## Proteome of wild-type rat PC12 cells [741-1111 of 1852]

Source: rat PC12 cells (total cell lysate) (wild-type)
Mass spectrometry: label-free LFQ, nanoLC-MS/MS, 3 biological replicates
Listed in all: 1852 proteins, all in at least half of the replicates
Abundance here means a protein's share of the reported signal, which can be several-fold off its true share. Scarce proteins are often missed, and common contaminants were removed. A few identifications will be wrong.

| Gene name | Abundance (ppm) | Seen in |
| --- | --- | --- |
| Gtpbp1 | 100 | 3/3 |
| Ap3m1 | 99 | 3/3 |
| Mdh2 | 99 | 3/3 |
| Tubg1 | 99 | 3/3 |
| Prkcd | 99 | 3/3 |
| Ppm1b | 98 | 3/3 |
| Ggact | 98 | 3/3 |
| Unc45a | 98 | 3/3 |
| Tuba1a/Tuba3a | 98 | 3/3 |
| Cd2ap | 98 | 3/3 |
| Elac2 | 97 | 3/3 |
| Copg2 | 97 | 3/3 |
| Elp1 | 97 | 3/3 |
| Bag5 | 97 | 3/3 |
| Clasp2 | 96 | 3/3 |
| Ensa | 96 | 3/3 |
| Eif2b1 | 96 | 3/3 |
| Eif2b2 | 95 | 3/3 |
| Arf6 | 95 | 3/3 |
| Lpl | 95 | 3/3 |
| Wdr7 | 95 | 3/3 |
| Arpc5l | 94 | 3/3 |
| Eif2b5 | 94 | 3/3 |
| Psmd9 | 94 | 3/3 |
| Chga | 94 | 3/3 |
| Psmb6 | 94 | 3/3 |
| Ap2m1 | 94 | 3/3 |
| Cfdp1 | 94 | 3/3 |
| Naa11 | 93 | 3/3 |
| Vps35l | 93 | 3/3 |
| Csnk2b | 93 | 3/3 |
| Rwdd1 | 93 | 3/3 |
| Adi1 | 93 | 3/3 |
| Tprkb | 92 | 3/3 |
| Atp6v0a1 | 91 | 3/3 |
| Synj1 | 91 | 3/3 |
| Afdn | 91 | 3/3 |
| Rps5 | 91 | 3/3 |
| Ptk2 | 90 | 3/3 |
| Fxr1 | 90 | 3/3 |
| Parva | 90 | 3/3 |
| Vac14 | 90 | 3/3 |
| Igbp1 | 90 | 3/3 |
| Gucy1b1 | 89 | 3/3 |
| Gstt1 | 89 | 3/3 |
| Fntb | 89 | 3/3 |
| Eif2ak2 | 89 | 3/3 |
| Ppp4r1 | 88 | 3/3 |
| Ampd2 | 88 | 3/3 |
| Pacs1 | 88 | 3/3 |
| Nqo1 | 87 | 3/3 |
| Sbds | 87 | 3/3 |
| Diaph1 | 86 | 3/3 |
| Tpm2 | 86 | 3/3 |
| Hbs1l | 85 | 3/3 |
| Prpf19 | 85 | 3/3 |
| Rbck1 | 85 | 3/3 |
| Exoc2 | 84 | 3/3 |
| Ptpn9 | 84 | 3/3 |
| Sh3gl2 | 84 | 3/3 |
| Arl2 | 84 | 3/3 |
| Strn3 | 83 | 3/3 |
| Arl8b | 82 | 3/3 |
| Ccdc91 | 82 | 3/3 |
| Akr1b7 | 82 | 3/3 |
| Stk24 | 81 | 3/3 |
| Cmbl | 81 | 3/3 |
| Brox | 81 | 3/3 |
| Prrc1 | 81 | 3/3 |
| Cog7 | 80 | 3/3 |
| Elob | 80 | 3/3 |
| Gnl1 | 79 | 3/3 |
| Ehd3 | 79 | 3/3 |
| Clns1a | 79 | 3/3 |
| Cnrip1 | 79 | 3/3 |
| Il18 | 78 | 3/3 |
| Ube2z | 78 | 3/3 |
| Sh3glb1 | 78 | 3/3 |
| Gstm7 | 78 | 3/3 |
| Atox1 | 78 | 3/3 |
| Ublcp1 | 78 | 3/3 |
| Vps52 | 78 | 3/3 |
| Ogfr | 77 | 3/3 |
| Sncb | 77 | 3/3 |
| Snx5 | 77 | 3/3 |
| Tub | 77 | 3/3 |
| Stat5b/Stat5a | 76 | 3/3 |
| Nutf2 | 76 | 3/3 |
| Ppp1r12a | 76 | 3/3 |
| Tkfc | 76 | 3/3 |
| Phyhipl | 75 | 3/3 |
| Magoh | 75 | 3/3 |
| Elp2 | 75 | 3/3 |
| Adprh | 75 | 3/3 |
| Rab3a | 75 | 3/3 |
| Septin5 | 74 | 3/3 |
| Skp1 | 74 | 3/3 |
| Sgsm3 | 74 | 3/3 |
| Rps27l | 74 | 3/3 |
| Rab21 | 73 | 3/3 |
| Cmas | 72 | 3/3 |
| Ahi1 | 72 | 3/3 |
| Usp15 | 72 | 3/3 |
| Alad | 72 | 3/3 |
| Rock2 | 72 | 3/3 |
| Rpap3 | 72 | 3/3 |
| Brcc3 | 72 | 3/3 |
| Naxd | 71 | 3/3 |
| Mapk9 | 71 | 3/3 |
| Ppp6c | 71 | 3/3 |
| Ppp1r2 | 71 | 3/3 |
| Wdr12 | 71 | 3/3 |
| Mpst | 71 | 3/3 |
| Gale | 70 | 3/3 |
| Tsg101 | 70 | 3/3 |
| Pcyt2 | 70 | 3/3 |
| Ada | 69 | 3/3 |
| Ago2 | 69 | 3/3 |
| Cog6 | 69 | 3/3 |
| Lgals3 | 69 | 3/3 |
| Jpt2 | 69 | 3/3 |
| Nif3l1 | 69 | 3/3 |
| Aopep | 69 | 3/3 |
| Rpl32 | 68 | 3/3 |
| Wdr77 | 68 | 3/3 |
| Phox2a | 68 | 3/3 |
| Rab2a | 68 | 3/3 |
| Mapk14 | 67 | 3/3 |
| Dnajc8 | 67 | 3/3 |
| Cdk4 | 67 | 3/3 |
| Arhgap35 | 67 | 3/3 |
| Zranb2 | 67 | 3/3 |
| Tprg1l | 67 | 3/3 |
| H1-0 | 67 | 3/3 |
| Maged1 | 67 | 3/3 |
| Rab10 | 66 | 3/3 |
| Tuba1c | 66 | 3/3 |
| Mtmr6 | 66 | 3/3 |
| Rbbp9 | 66 | 3/3 |
| Exoc7 | 65 | 3/3 |
| Camk2g | 65 | 3/3 |
| Edc4 | 65 | 3/3 |
| Synrg | 65 | 3/3 |
| Sirt5 | 65 | 3/3 |
| Ctbp2 | 65 | 3/3 |
| Exoc5 | 65 | 3/3 |
| Oplah | 65 | 3/3 |
| Hgs | 64 | 3/3 |
| Gys1 | 64 | 3/3 |
| Scrn2 | 64 | 3/3 |
| Adrm1 | 63 | 3/3 |
| Hap1 | 63 | 3/3 |
| Cyth3 | 63 | 3/3 |
| Naa25 | 63 | 3/3 |
| Ptk2b | 63 | 3/3 |
| Mapk8ip3 | 62 | 3/3 |
| Pkn1 | 62 | 3/3 |
| Trip10 | 62 | 3/3 |
| Vps45 | 62 | 3/3 |
| Hikeshi | 62 | 3/3 |
| Ascc3 | 62 | 3/3 |
| Herc4 | 62 | 3/3 |
| Mcmbp | 62 | 3/3 |
| Camsap2 | 61 | 3/3 |
| Washc1 | 61 | 3/3 |
| Sptbn2 | 61 | 3/3 |
| Trappc4 | 61 | 3/3 |
| Nup93 | 61 | 3/3 |
| Kifbp | 60 | 3/3 |
| Uck2 | 60 | 3/3 |
| Map6 | 60 | 3/3 |
| Rps6ka1 | 60 | 3/3 |
| Nagk | 60 | 3/3 |
| Qki | 59 | 3/3 |
| Eipr1 | 58 | 3/3 |
| Dctn4 | 58 | 3/3 |
| Trappc1 | 58 | 3/3 |
| Cpped1 | 58 | 3/3 |
| Pja2 | 58 | 3/3 |
| Scyl1 | 57 | 3/3 |
| Crip2 | 56 | 3/3 |
| Mbnl2 | 56 | 3/3 |
| Fto | 56 | 3/3 |
| Ddx46 | 56 | 3/3 |
| Bax | 56 | 3/3 |
| Pde3a | 56 | 3/3 |
| Pgp | 56 | 3/3 |
| Setd3 | 56 | 3/3 |
| Got2 | 56 | 3/3 |
| Pih1d1 | 56 | 3/3 |
| Dus3l | 56 | 3/3 |
| Chkb | 55 | 3/3 |
| Dnajc2 | 55 | 3/3 |
| Ccdc43 | 54 | 3/3 |
| Tjp1 | 54 | 3/3 |
| Rufy3 | 54 | 3/3 |
| Rab3gap2 | 54 | 3/3 |
| Galk2 | 54 | 3/3 |
| Dhfr | 53 | 3/3 |
| Ppp1cb | 53 | 3/3 |
| Snrnp200 | 53 | 3/3 |
| Tiprl | 52 | 3/3 |
| Hspbp1 | 52 | 3/3 |
| Uba3 | 52 | 3/3 |
| Rab1b | 52 | 3/3 |
| Mcm6 | 52 | 3/3 |
| Stxbp2 | 52 | 3/3 |
| Nefm | 52 | 3/3 |
| Bzw2 | 52 | 3/3 |
| Ptbp3 | 52 | 3/3 |
| Czib | 52 | 3/3 |
| Pelo | 52 | 3/3 |
| Zc3h15 | 51 | 3/3 |
| Usp4 | 51 | 3/3 |
| Fbxo7 | 51 | 3/3 |
| Ndrg3 | 51 | 3/3 |
| Nf1 | 51 | 3/3 |
| Snrpb/Snrpn | 51 | 3/3 |
| Wdr44 | 50 | 3/3 |
| Srsf5 | 50 | 3/3 |
| Esd | 50 | 3/3 |
| Picalm | 50 | 3/3 |
| Gmppa | 50 | 3/3 |
| Akap6 | 50 | 3/3 |
| Carm1 | 49 | 3/3 |
| Sumo1 | 49 | 3/3 |
| Abcf3 | 49 | 3/3 |
| Cpne7 | 49 | 3/3 |
| Hspa14 | 49 | 3/3 |
| Pkn2 | 48 | 3/3 |
| Nudcd2 | 48 | 3/3 |
| Ilf3 | 48 | 3/3 |
| Lcmt1 | 48 | 3/3 |
| Renbp | 48 | 3/3 |
| Mprip | 48 | 3/3 |
| Acap2 | 47 | 3/3 |
| Rab3d | 47 | 3/3 |
| Setd6 | 47 | 3/3 |
| Cmtr1 | 47 | 3/3 |
| Man2c1 | 47 | 3/3 |
| Arfgef1 | 46 | 3/3 |
| Faf1 | 46 | 3/3 |
| Gnaq | 46 | 3/3 |
| Vps36 | 46 | 3/3 |
| Ikbkb | 46 | 3/3 |
| H2az1 | 46 | 3/3 |
| Mink1 | 46 | 3/3 |
| Ppib | 46 | 3/3 |
| Hnrnph2 | 46 | 3/3 |
| Csnk1a1 | 45 | 3/3 |
| Dnph1 | 45 | 3/3 |
| Rabep1 | 45 | 3/3 |
| Lxn | 45 | 3/3 |
| Gipc1 | 45 | 3/3 |
| Puf60 | 45 | 3/3 |
| Tmpo | 45 | 3/3 |
| Dnmt1 | 45 | 3/3 |
| Aldh16a1 | 45 | 3/3 |
| Tyms | 45 | 3/3 |
| Gsk3a | 45 | 3/3 |
| Stam2 | 45 | 3/3 |
| Metap2 | 44 | 3/3 |
| Niban2 | 44 | 3/3 |
| Fbxo30 | 44 | 3/3 |
| Cnn3 | 44 | 3/3 |
| Rpl39 | 44 | 3/3 |
| Hnrnpf | 44 | 3/3 |
| Bles03 | 44 | 3/3 |
| Elavl4 | 44 | 3/3 |
| A1m | 44 | 3/3 |
| Mybbp1a | 44 | 3/3 |
| Clic4 | 44 | 3/3 |
| Trmt61a | 43 | 3/3 |
| Gprasp1 | 43 | 3/3 |
| Smc1a | 43 | 3/3 |
| Gtf2b | 43 | 3/3 |
| Dnm3 | 43 | 3/3 |
| Nudt4 | 43 | 3/3 |
| Ccdc50 | 43 | 3/3 |
| Vcpip1 | 43 | 3/3 |
| Kif2a | 42 | 3/3 |
| Tuba4a | 42 | 3/3 |
| Cyb5r4 | 42 | 3/3 |
| Nln | 42 | 3/3 |
| Cfap157 | 42 | 3/3 |
| Prkaa1 | 41 | 3/3 |
| Gsk3b | 41 | 3/3 |
| Rheb | 41 | 3/3 |
| Fcho2 | 41 | 3/3 |
| Gga3 | 41 | 3/3 |
| Ilkap | 41 | 3/3 |
| Atg7 | 41 | 3/3 |
| Ric8a | 41 | 3/3 |
| Clta | 41 | 3/3 |
| Uxt | 41 | 2/3 |
| Card9 | 41 | 3/3 |
| Git1 | 40 | 3/3 |
| Exoc3 | 40 | 3/3 |
| Myl3/Myl1 | 40 | 3/3 |
| Camk1 | 40 | 3/3 |
| Memo1 | 40 | 3/3 |
| Amph | 40 | 3/3 |
| Scfd1 | 40 | 3/3 |
| Plcd1 | 40 | 3/3 |
| Usp19 | 39 | 3/3 |
| Epsti1 | 39 | 3/3 |
| Drap1 | 39 | 3/3 |
| Necap1 | 39 | 3/3 |
| Akt1 | 39 | 3/3 |
| Nit1 | 39 | 3/3 |
| Nudt3 | 38 | 3/3 |
| Urod | 38 | 3/3 |
| Trappc3 | 38 | 3/3 |
| Hdac1 | 38 | 3/3 |
| Rpa2 | 38 | 3/3 |
| Tpr | 38 | 3/3 |
| Csk | 38 | 3/3 |
| Prune1 | 37 | 3/3 |
| Hk2 | 37 | 3/3 |
| Gucy1a1 | 37 | 3/3 |
| Nup62 | 37 | 3/3 |
| Tom1l1 | 37 | 3/3 |
| Pdia6 | 37 | 3/3 |
| Grk2 | 37 | 3/3 |
| Dynll2/Dynll1 | 37 | 3/3 |
| Vipas39 | 37 | 3/3 |
| Fnbp1 | 37 | 3/3 |
| Gch1 | 37 | 3/3 |
| Sgta | 37 | 3/3 |
| S100a5 | 37 | 3/3 |
| Rwdd4 | 37 | 3/3 |
| Exoc8 | 37 | 3/3 |
| Eno3 | 36 | 3/3 |
| Mob1a | 36 | 3/3 |
| Rabif | 36 | 3/3 |
| Sord | 36 | 3/3 |
| Psmb10 | 36 | 3/3 |
| Hnrnpl | 36 | 3/3 |
| Cops8 | 36 | 3/3 |
| Phgdh | 36 | 3/3 |
| Ptpn6 | 35 | 3/3 |
| Ppil3 | 35 | 3/3 |
| Cdk1 | 34 | 3/3 |
| Ica1 | 34 | 3/3 |
| Macf1 | 34 | 3/3 |
| Pygl | 34 | 3/3 |
| Sirt2 | 34 | 3/3 |
| Eloc | 34 | 3/3 |
| Lima1 | 34 | 3/3 |
| Kif1b | 34 | 3/3 |
| Morf4l2 | 34 | 3/3 |
| Wdr55 | 34 | 3/3 |
| RragB | 33 | 3/3 |
| Hspa2 | 33 | 3/3 |
| Rexo2 | 33 | 3/3 |
| Gfpt1 | 33 | 3/3 |
| Ilf2 | 33 | 3/3 |
| Nf2 | 33 | 3/3 |
| Casp3 | 33 | 3/3 |
| Serpinb1a | 32 | 3/3 |
| Adissp | 32 | 3/3 |
| Mapkapk3 | 32 | 3/3 |
| Lrrc57 | 32 | 3/3 |
| Wdr6 | 32 | 3/3 |
| Vps33a | 32 | 3/3 |
| Rabggta | 32 | 3/3 |
| Chmp5 | 32 | 3/3 |
| Pik3r4 | 32 | 3/3 |
| Arhgap17 | 32 | 3/3 |
| Ctsd | 32 | 3/3 |
| Hnrnpc | 32 | 3/3 |